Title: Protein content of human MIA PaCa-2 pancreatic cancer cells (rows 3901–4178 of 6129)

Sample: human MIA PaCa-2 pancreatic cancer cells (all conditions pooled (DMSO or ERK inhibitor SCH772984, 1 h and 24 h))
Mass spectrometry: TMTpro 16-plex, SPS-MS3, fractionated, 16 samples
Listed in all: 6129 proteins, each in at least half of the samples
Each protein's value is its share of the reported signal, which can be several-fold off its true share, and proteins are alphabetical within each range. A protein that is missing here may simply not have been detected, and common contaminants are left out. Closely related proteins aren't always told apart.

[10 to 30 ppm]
Abl interactor 2 (ABI2) [Q9NYB9]
Isobutyryl-CoA dehydrogenase, mitochondrial (ACAD8) [Q9UKU7]
Acyl-coenzyme A thioesterase 13 (ACOT13) [Q9NPJ3]
Lysophosphatidic acid phosphatase type 6 (ACP6) [Q9NPH0]
Angiogenic factor with G patch and FHA domains 1 (AGGF1) [Q8N302]
Type-1 angiotensin II receptor-associated protein (AGTRAP) [Q6RW13]
Axin interactor, dorsalization-associated protein (AIDA) [Q96BJ3]
AP-3 complex subunit sigma-2 (AP3S2) [P59780]
Apolipoprotein E (APOE) [P02649]
Apolipoprotein L1 (APOL1) [O14791]
Aprataxin (APTX) [Q7Z2E3]
Amphiregulin (AREG) [P15514]
Rho GTPase-activating protein 26 (ARHGAP26) [Q9UNA1]
Rho guanine nucleotide exchange factor 18 (ARHGEF18) [Q6ZSZ5]
Rho guanine nucleotide exchange factor 28 (ARHGEF28) [Q8N1W1]
ARL14 effector protein (ARL14EP) [Q8N8R7]
ADP-ribosylation factor-like protein 8A (ARL8A) [Q96BM9]
LisH domain-containing protein ARMC9 (ARMC9) [Q7Z3E5]
Arsenite methyltransferase (AS3MT) [Q9HBK9]
Activating signal cointegrator 1 complex subunit 1 (ASCC1) [Q8N9N2]
Activating signal cointegrator 1 complex subunit 2 (ASCC2) [Q9H1I8]
Galactosylgalactosylxylosylprotein 3-beta-glucuronosyltransferase 3 (B3GAT3) [O94766]
BRCA1-associated RING domain protein 1 (BARD1) [Q99728]
Transcription factor TFIIIB component B'' homolog (BDP1) [A6H8Y1]
RecQ-like DNA helicase BLM (BLM) [P54132]
Biogenesis of lysosome-related organelles complex 1 subunit 1 (BLOC1S1) [P78537]
Bridge-like lipid transfer protein family member 3B (BLTP3B) [A0JNW5]
BMP-2-inducible protein kinase (BMP2K) [Q9NSY1]
BolA-like protein 3 (BOLA3) [Q53S33]
Transcription factor IIIB 90 kDa subunit (BRF1) [Q92994]
BSD domain-containing protein 1 (BSDC1) [Q9NW68]
UPF0449 protein C19orf25 (C19orf25) [Q9UFG5]
Mitochondrial protein C2orf69 (C2orf69) [Q8N8R5]
Calcium/calmodulin-dependent protein kinase type II subunit gamma (CAMK2G) [Q13555]
Coiled-coil domain-containing protein 117 (CCDC117) [Q8IWD4]
Coiled-coil domain-containing protein 97 (CCDC97) [Q96F63]
Threonylcarbamoyladenosine tRNA methylthiotransferase (CDKAL1) [Q5VV42]
Centromere protein O (CENPO) [Q9BU64]
Centrosomal protein of 78 kDa (CEP78) [Q5JTW2]
Cell growth regulator with EF hand domain protein 1 (CGREF1) [Q99674]
Glutathione-specific gamma-glutamylcyclotransferase 2 (CHAC2) [Q8WUX2]
Serine/threonine-protein kinase Chk1 (CHEK1) [O14757]
Cytosolic iron-sulfur assembly component 2B (CIAO2B) [Q9Y3D0]
Cip1-interacting zinc finger protein (CIZ1) [Q9ULV3]
Polyribonucleotide 5'-hydroxyl-kinase Clp1 (CLP1) [Q92989]
COX assembly mitochondrial protein 2 homolog (CMC2) [Q9NRP2]
C-Maf-inducing protein (CMIP) [Q8IY22]
Metal transporter CNNM4 (CNNM4) [Q6P4Q7]
Consortin (CNST) [Q6PJW8]
COMM domain-containing protein 3 (COMMD3) [Q9UBI1]
Cytochrome c oxidase subunit 7A2-like, mitochondrial (COX7A2L) [O14548]
Protein cereblon (CRBN) [Q96SW2]
Alpha-catulin (CTNNAL1) [Q9UBT7]
CTTNBP2 N-terminal-like protein (CTTNBP2NL) [Q9P2B4]
Disabled homolog 2-interacting protein (DAB2IP) [Q5VWQ8]
Dynactin subunit 6 (DCTN6) [O00399]
Probable ATP-dependent RNA helicase DHX34 (DHX34) [Q14147]
Probable ATP-dependent RNA helicase DHX35 (DHX35) [Q9H5Z1]
DnaJ homolog subfamily B member 12 (DNAJB12) [Q9NXW2]
Diphthine methyl ester synthase (DPH5) [Q9H2P9]
Ribonuclease 3 (DROSHA) [Q9NRR4]
Dysbindin (DTNBP1) [Q96EV8]
Segment polarity protein dishevelled homolog DVL-1 (DVL1/DVL1P1) [O14640]
Dynein light chain 2, cytoplasmic (DYNLL2) [Q96FJ2]
ER degradation-enhancing alpha-mannosidase-like protein 3 (EDEM3) [Q9BZQ6]
Probable RNA-binding protein EIF1AD (EIF1AD) [Q8N9N8]
ETS-related transcription factor Elf-1 (ELF1) [P32519]
Elongator complex protein 6 (ELP6) [Q0PNE2]
ER membrane protein complex subunit 4 (EMC4) [Q5J8M3]
Endoglin (ENG) [P17813]
Eomesodermin homolog (EOMES) [O95936]
Ectopic P granules protein 5 homolog (EPG5) [Q9HCE0]
Epoxide hydrolase 4 (EPHX4) [Q8IUS5]
DNA repair endonuclease XPF (ERCC4) [Q92889]
Endoplasmic reticulum-Golgi intermediate compartment protein 2 (ERGIC2) [Q96RQ1]
Endoplasmic reticulum-Golgi intermediate compartment protein 3 (ERGIC3) [Q9Y282]
3'-5' exoribonuclease 1 (ERI1) [Q8IV48]
40-kDa huntingtin-associated protein (F8A1) [P23610]
Serine protease FAM111B (FAM111B) [Q6SJ93]
Protein FAM118B (FAM118B) [Q9BPY3]
Protein FAM210A (FAM210A) [Q96ND0]
Protein FAM91A1 (FAM91A1) [Q658Y4]
F-box only protein 4 (FBXO4) [Q9UKT5]
L-fucose kinase (FCSK) [Q8N0W3]
Ferredoxin-2, mitochondrial (FDX2) [Q6P4F2]
Fidgetin-like protein 1 (FIGNL1) [Q6PIW4]
Protein FRA10AC1 (FRA10AC1) [Q70Z53]
FUN14 domain-containing protein 2 (FUNDC2) [Q9BWH2]
Guanidinoacetate N-methyltransferase (GAMT) [Q14353]
GRIP and coiled-coil domain-containing protein 1 (GCC1) [Q96CN9]
ADP-ribosylation factor-binding protein GGA3 (GGA3) [Q9NZ52]
Gametogenetin-binding protein 2 (GGNBP2) [Q9H3C7]
Geranylgeranyl pyrophosphate synthase (GGPS1) [O95749]
Glucocorticoid modulatory element-binding protein 1 (GMEB1) [Q9Y692]
Golgin subfamily A member 7 (GOLGA7) [Q7Z5G4]
Golgi SNAP receptor complex member 2 (GOSR2) [O14653]
Protein GPR108 (GPR108) [Q9NPR9]
Golgi pH regulator B (GPR89B/GPR89A) [P0CG08]
G-protein coupled receptor-associated sorting protein 2 (GPRASP2) [Q96D09]
HAUS augmin-like complex subunit 3 (HAUS3) [Q68CZ6]
Histone deacetylase 3 (HDAC3) [O15379]
Huntingtin-interacting protein 1-related protein (HIP1R) [O75146]
HIRA-interacting protein 3 (HIRIP3) [Q9BW71]
High mobility group protein 20A (HMG20A) [Q9NP66]
4-hydroxyphenylpyruvate dioxygenase-like protein (HPDL) [Q96IR7]
3-keto-steroid reductase/17-beta-hydroxysteroid dehydrogenase 7 (HSD17B7) [P56937]
Isoamyl acetate-hydrolyzing esterase 1 homolog (IAH1) [Q2TAA2]
NF-kappa-B essential modulator (IKBKG) [Q9Y6K9]
U3 small nucleolar ribonucleoprotein protein IMP3 (IMP3) [Q9NV31]
SOSS complex subunit C (INIP) [Q9NRY2]
Iron-sulfur cluster assembly 2 homolog, mitochondrial (ISCA2) [Q86U28]
Integral membrane protein 2C (ITM2C) [Q9NQX7]
Kelch repeat and BTB domain-containing protein 2 (KBTBD2) [Q8IY47]
BTB/POZ domain-containing protein KCTD9 (KCTD9) [Q7L273]
Lysine-specific demethylase 5C (KDM5C) [P41229]
Kinesin-like protein KIF1B (KIF1B) [O60333]
Kallikrein-6 (KLK6) [Q92876]
Serine beta-lactamase-like protein LACTB, mitochondrial (LACTB) [P83111]
Leucine carboxyl methyltransferase 1 (LCMT1) [Q9UIC8]
Galectin-related protein (LGALSL) [Q3ZCW2]
LIX1-like protein (LIX1L) [Q8IVB5]
Protein LLP homolog (LLPH) [Q9BRT6]
Leucine-rich repeat and calponin homology domain-containing protein 1 (LRCH1) [Q9Y2L9]
Leucine-rich repeat-containing protein 57 (LRRC57) [Q8N9N7]
U6 snRNA-associated Sm-like protein LSm3 (LSM3) [P62310]
Leucine zipper transcription factor-like protein 1 (LZTFL1) [Q9NQ48]
Mastermind-like protein 1 (MAML1) [Q92585]
Mitogen-activated protein kinase 9 (MAPK9) [P45984]
Microtubule-associated protein RP/EB family member 2 (MAPRE2) [Q15555]
Microtubule-associated protein tau (MAPT) [P10636]
Mapk-regulated corepressor-interacting protein 1 (MCRIP1) [C9JLW8]
Mediator of RNA polymerase II transcription subunit 15 (MED15) [Q96RN5]
Mediator of RNA polymerase II transcription subunit 27 (MED27) [Q6P2C8]
Maternal embryonic leucine zipper kinase (MELK) [Q14680]
tRNA N(3)-cytidine methyltransferase METTL8, mitochondrial (METTL8) [Q9H825]
MICOS complex subunit MIC13 (MICOS13) [Q5XKP0]
Motor neuron and pancreas homeobox protein 1 (MNX1) [P50219]
ATPase MORC2 (MORC2) [Q9Y6X9]
MRG/MORF4L-binding protein (MRGBP) [Q9NV56]
Large ribosomal subunit protein uL10m (MRPL10) [Q7Z7H8]
Large ribosomal subunit protein bL27m (MRPL27) [Q9P0M9]
Large ribosomal subunit protein uL30m (MRPL30) [Q8TCC3]
Large ribosomal subunit protein mL41 (MRPL41) [Q8IXM3]
Small ribosomal subunit protein uS7m (MRPS7) [Q9Y2R9]
Metallothionein-1A (MT1A) [P04731]
Metastasis-associated protein MTA3 (MTA3) [Q9BTC8]
Mitochondrial fission regulator 1-like (MTFR1L) [Q9H019]
Myosin-11 (MYH11) [P35749]
Unconventional myosin-X (MYO10) [Q9HD67]
Alpha-N-acetylglucosaminidase (NAGLU) [P54802]
Protein NDRG2 (NDRG2) [Q9UN36]
NADH dehydrogenase [ubiquinone] 1 alpha subcomplex subunit 2 (NDUFA2) [O43678]
Complex I intermediate-associated protein 30, mitochondrial (NDUFAF1) [Q9Y375]
NADH dehydrogenase [ubiquinone] iron-sulfur protein 4, mitochondrial (NDUFS4) [O43181]
NADH dehydrogenase [ubiquinone] iron-sulfur protein 7, mitochondrial (NDUFS7) [O75251]
Nuclear transcription factor Y subunit alpha (NFYA) [P23511]
Nuclear transcription factor Y subunit gamma (NFYC) [Q13952]
Nucleoside diphosphate kinase 3 (NME3) [Q13232]
5-cytosine rRNA methyltransferase NSUN4 (NSUN4) [Q96CB9]
5'-nucleotidase domain-containing protein 3 (NT5DC3) [Q86UY8]
Oxidized purine nucleoside triphosphate hydrolase (NUDT1) [P36639]
NTF2-related export protein 1 (NXT1) [Q9UKK6]
ADP-ribose glycohydrolase OARD1 (OARD1) [Q9Y530]
Centriole and centriolar satellite protein OFD1 (OFD1) [O75665]
Metalloendopeptidase OMA1, mitochondrial (OMA1) [Q96E52]
Origin recognition complex subunit 2 (ORC2) [Q13416]
Origin recognition complex subunit 6 (ORC6) [Q9Y5N6]
Pantothenate kinase 2, mitochondrial (PANK2) [Q9BZ23]
3-phosphoinositide-dependent protein kinase 1 (PDPK1/PDPK2P) [O15530]
All trans-polyprenyl-diphosphate synthase PDSS2 (PDSS2) [Q86YH6]
Membrane-associated progesterone receptor component 2 (PGRMC2) [O15173]
PHD finger protein 23 (PHF23) [Q9BUL5]
Phosphatidylinositol 5-phosphate 4-kinase type-2 beta (PIP4K2B) [P78356]
Phosphatidylinositol 5-phosphate 4-kinase type-2 gamma (PIP4K2C) [Q8TBX8]
Type 1 phosphatidylinositol 4,5-bisphosphate 4-phosphatase (PIP4P1) [Q86T03]
5'-3' exonuclease PLD3 (PLD3) [Q8IV08]
Proteolipid protein 2 (PLP2) [Q04941]
Protein O-glucosyltransferase 2 (POGLUT2) [Q6UW63]
Proteasome maturation protein (POMP) [Q9Y244]
Protoporphyrinogen oxidase (PPOX) [P50336]
Serine/threonine-protein phosphatase PP1-beta catalytic subunit (PPP1CB) [P62140]
cAMP-dependent protein kinase type II-beta regulatory subunit (PRKAR2B) [P31323]
Major prion protein (PRNP) [P04156]
Pre-mRNA-splicing factor 38A (PRPF38A) [Q8NAV1]
Glutamyl-tRNA(Gln) amidotransferase subunit A, mitochondrial (QRSL1) [Q9H0R6]
Ras-related protein Rab-43 (RAB43) [Q86YS6]
Ras-related protein Rab-6D (RAB6D/RAB6C) [Q53S08]
RAD51-associated protein 1 (RAD51AP1) [Q96B01]
Retinoic acid-induced protein 1 (RAI1) [Q7Z5J4]
Ran-binding protein 9 (RANBP9) [Q96S59]
Rap guanine nucleotide exchange factor 1 (RAPGEF1) [Q13905]
Ras association domain-containing protein 8 (RASSF8) [Q8NHQ8]
Receptor expression-enhancing protein 4 (REEP4) [Q9H6H4]
Riboflavin kinase (RFK) [Q969G6]
DNA-binding protein RFX5 (RFX5) [P48382]
Rapamycin-insensitive companion of mTOR (RICTOR) [Q6R327]
E3 ubiquitin-protein ligase RING2 (RNF2) [Q99496]
Ribosomal protein S6 kinase beta-1 (RPS6KB1) [P23443]
Mitochondrial mRNA pseudouridine synthase RPUSD3 (RPUSD3) [Q6P087]
Ras-related GTP-binding protein A (RRAGA/RRAGB) [Q7L523]
Histone deacetylase complex subunit SAP30 (SAP30) [O75446]
Retinoid-inducible serine carboxypeptidase (SCPEP1) [Q9HB40]
Secernin-3 (SCRN3) [Q0VDG4]
Stromal cell-derived factor 2-like protein 1 (SDF2L1) [Q9HCN8]
Succinate dehydrogenase assembly factor 4, mitochondrial (SDHAF4) [Q5VUM1]
Ethanolaminephosphotransferase 1 (SELENOI) [Q9C0D9]
Septin-5 (SEPTIN5) [Q99719]
Serine incorporator 1 (SERINC1) [Q9NRX5]
Histone-lysine N-methyltransferase SETDB1 (SETDB1) [Q15047]
Sideroflexin-4 (SFXN4) [Q6P4A7]
N-sulphoglucosamine sulphohydrolase (SGSH) [P51688]
Paired amphipathic helix protein Sin3b (SIN3B) [O75182]
Signal-induced proliferation-associated 1-like protein 1 (SIPA1L1) [O43166]
SKA complex subunit 1 (SKA1) [Q96BD8]
Zinc transporter 7 (SLC30A7) [Q8NEW0]
Solute carrier family 35 member E1 (SLC35E1) [Q96K37]
Solute carrier family 35 member F6 (SLC35F6) [Q8N357]
Solute carrier organic anion transporter family member 4A1 (SLCO4A1) [Q96BD0]
Mothers against decapentaplegic homolog 5 (SMAD5) [Q99717]
SWI/SNF-related matrix-associated actin-dependent regulator of chromatin subfamily A containing DEAD/H box 1 (SMARCAD1) [Q9H4L7]
N-lysine methyltransferase SMYD2 (SMYD2) [Q9NRG4]
Transcription factor Sp3 (SP3) [Q02447]
Signal peptidase complex subunit 1 (SPCS1) [Q9Y6A9]
Spatacsin (SPG11) [Q96JI7]
Maspardin (SPG21) [Q9NZD8]
Squalene monooxygenase (SQLE) [Q14534]
Stromal interaction molecule 1 (STIM1) [Q13586]
Serine/threonine-protein kinase 38-like (STK38L) [Q9Y2H1]
Syntaxin-16 (STX16) [O14662]
Suppressor of fused homolog (SUFU) [Q9UMX1]
Synaptojanin-2-binding protein (SYNJ2BP) [P57105]
E3 ubiquitin-protein ligase synoviolin (SYVN1) [Q86TM6]
TAF6-like RNA polymerase II p300/CBP-associated factor-associated factor 65 kDa subunit 6L (TAF6L) [Q9Y6J9]
Phosphatidate cytidylyltransferase, mitochondrial (TAMM41) [Q96BW9]
Serine/threonine-protein kinase TAO2 (TAOK2) [Q9UL54]
TBC1 domain family member 2B (TBC1D2B) [Q9UPU7]
TBC1 domain family member 4 (TBC1D4) [O60343]
TBC domain-containing protein kinase-like protein (TBCK) [Q8TEA7]
F-box-like/WD repeat-containing protein TBL1X (TBL1X/TBL1Y) [O60907]
Transmembrane emp24 domain-containing protein 1 (TMED1) [Q13445]
Transmembrane protein 106B (TMEM106B) [Q9NUM4]
Thioredoxin-related transmembrane protein 4 (TMX4) [Q9H1E5]
Target of Myb1 membrane trafficking protein (TOM1) [O60784]
TraB domain-containing protein (TRABD) [Q9H4I3]
E3 ubiquitin-protein ligase TRIM23 (TRIM23) [P36406]
E3 ubiquitin-protein ligase TRIM41 (TRIM41) [Q8WV44]
Activating signal cointegrator 1 (TRIP4) [Q15650]
Transient receptor potential cation channel subfamily M member 4 (TRPM4) [Q8TD43]
Hamartin (TSC1) [Q92574]
tRNA-splicing endonuclease subunit Sen54 (TSEN54) [Q7Z6J9]
18S rRNA aminocarboxypropyltransferase (TSR3) [Q9UJK0]
Tubulin--tyrosine ligase (TTL) [Q8NG68]
Thioredoxin reductase 3 (TXNRD3) [Q86VQ6]
Ubiquitin-associated protein 1 (UBAP1) [Q9NZ09]
Ubiquitin-conjugating enzyme E2 E1 (UBE2E1) [P51965]
UbiA prenyltransferase domain-containing protein 1 (UBIAD1) [Q9Y5Z9]
Uridine-cytidine kinase-like 1 (UCKL1) [Q9NWZ5]
Up-regulator of cell proliferation (URGCP) [Q8TCY9]
Ubiquitin carboxyl-terminal hydrolase 19 (USP19) [O94966]
Ubiquitin carboxyl-terminal hydrolase 22 (USP22) [Q9UPT9]
Ubiquitin carboxyl-terminal hydrolase 28 (USP28) [Q96RU2]
Ubiquitin carboxyl-terminal hydrolase 40 (USP40) [Q9NVE5]
Vitamin K epoxide reductase complex subunit 1 (VKORC1) [Q9BQB6]
Vacuolar ATPase assembly integral membrane protein VMA21 (VMA21) [Q3ZAQ7]
Vacuolar protein sorting-associated protein 28 homolog (VPS28) [Q9UK41]
Actin-binding protein WASF1 (WASF1) [Q92558]
WD repeat domain-containing protein 83 (WDR83) [Q9BRX9]
Xylulose kinase (XYLB) [O75191]
YEATS domain-containing protein 4 (YEATS4) [O95619]
Zinc finger and BTB domain-containing protein 7A (ZBTB7A) [O95365]
AN1-type zinc finger protein 6 (ZFAND6) [Q6FIF0]
Abscission/NoCut checkpoint regulator (ZFYVE19) [Q96K21]
Zinc finger MYND domain-containing protein 11 (ZMYND11) [Q15326]
Zinc finger protein 24 (ZNF24) [P17028]
Zinc finger protein 318 (ZNF318) [Q5VUA4]
Zinc finger protein 579 (ZNF579) [Q8NAF0]
Zinc-regulated GTPase metalloprotein activator 1B (ZNG1B/ZNG1A/ZNG1E/…) [Q8IUF1]
Zinc finger HIT domain-containing protein 1 (ZNHIT1) [O43257]